**CRISPR-associated protein, Csy4 family (ZMO0685), Zymomonas mobilis**

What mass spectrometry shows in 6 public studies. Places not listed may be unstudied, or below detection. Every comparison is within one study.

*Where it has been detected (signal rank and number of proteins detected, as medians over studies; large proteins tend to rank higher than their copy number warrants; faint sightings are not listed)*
  cultured cells — #980 of 1500 (6 studies, 780 to 1000)

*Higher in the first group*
  cell pellets of Zymomonas mobilis ZM4 expressing Caulobacter crescentus glycosyl hydrolase GH3 | cellobiose-adapted growth vs glucose growth | 1.8x (n=3)
  extracellular fraction (culture supernatant) of Zymomonas mobilis ZM4 expressing Caulobacter crescentus glycosyl hydrolase GH3 | cellobiose-adapted growth vs glucose growth | 1.6x (n=3)